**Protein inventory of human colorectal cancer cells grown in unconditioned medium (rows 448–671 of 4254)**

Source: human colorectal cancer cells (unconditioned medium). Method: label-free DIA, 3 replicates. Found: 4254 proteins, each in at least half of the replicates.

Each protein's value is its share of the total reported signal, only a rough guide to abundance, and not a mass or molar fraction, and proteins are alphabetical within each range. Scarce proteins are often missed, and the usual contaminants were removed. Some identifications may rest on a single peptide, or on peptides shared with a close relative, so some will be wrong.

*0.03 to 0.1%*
ACOT7
AKR1A1
ATP5F1C
ATP5MF-PTCD1
CAPNS1
CDC42
CPNE3
DBI
DLD
EIF3G
EIF4H
ETFB
GOT1
H2BC26
HINT1
IDH1
IMMT
LAMP1
MACROH2A1
MAP4
MTHFD1
NPEPPS
NUDT5
PFDN2
PPA1
PPIH
PPP2R5A
PRPF8
PSMA5
PSMB2
PSMD13
PUF60
RAB5C
RHOG
RPL3
RPL38
RPS15
RPS17
RPS23
S100A13
SEPTIN2
SF3B3
SFXN1
SLC25A11
SNRNP70
SORD
SRSF9
SSBP1
SSRP1
STOML2
TAGLN2
TBCA
TOMM22
TPM4
UBE2D3
VCL

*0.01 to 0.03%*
AAR2
AARS1
ACADSB
ACTN1
ACTR2
ACTR3
ADK
ADRM1
AHSA1
ALDH1A3
ALYREF
ANP32E
ANXA11
APEH
APEX1
APMAP
APRT
ARF5
ARPC4
ARPC5
ATP2A2
B2RDX5 (threonine--tRNA ligase)
B3KNB9 (HBS1-like protein)
B3KW93 (Sodium/potassium-transporting ATPase subunit alpha)
B4DY32 (Asparagine synthetase [glutamine-hydrolyzing])
B4E049 (Septin)
BANF1
BCAP31
BLVRB
BZW1
CALU
CAND1
CAPZB
CBX1
CDK1
CHPF
CKAP4
COPB1
COX5A
COX7A2
CTBP2
CTNNA1
CTSD
CUTA
CYB5B
CYB5R3
DBN1
DDB1
DDX21
DDX23
DDX39A
DDX39B
DHX15
DKFZp781L0540
DNAJA2
DNM2
DPY30
EFTUD2
EIF3A
EIF3C
EIF3E
EIF3K
EPCAM
ERC1
ESD
FDPS
FH
G6PD
GARS1
GMPS
GNG5
GRPEL1
HARS1
HLA-A
HNRNPR
HP1BP3
HSD17B10
HYOU1
ITGB1
KPNA2
LASP1
LTA4H
LYN
MAL2
MAP2K4
MAPK1IP1L
MCM3
MCM5
MTA2
NAMPT
NAP1L4
NARS1
NAXE
NDUFB9
NDUFS2
NHERF1
NOLC1
NOP2
NPC2
NUMA1
PCBD1
PDHB
PDLIM5
PFDN6
PFKP
PGRMC1
PPP3CA
PRDX4
PRKDC
PRPF19
PSAT1
PSMA3
PSMB4
PSMB5
PSMD11
PSMD2
PSME1
PSME2
Q53FT8 (Proteasome subunit beta)
Q53G92 (Tubulin beta chain)
RAB11B
RAB1B
RAP1A
RCC2
RDX
RNH1
RPL22L1
S100A10
SARNP
SCP2
SDHA
SEC61A1
SEC61B
SERPINH1
SF3B1
SLC16A3
SLC2A1
SLIRP
SMARCE1
SNRPA
SNRPA1
SRI
SRRM2
SSB
SUPT16H
TARDBP
TBCD
TFG
THRAP3
TMED9
TPT1
TRA2B
TSN
TXNDC5
U2AF1
U2AF2
UBE2K
UBE2L3
UBE2M
UBE3C
UGDH
UQCRC1
UQCRC2
UQCRFS1
VAT1
VDAC3
YARS1
YBX3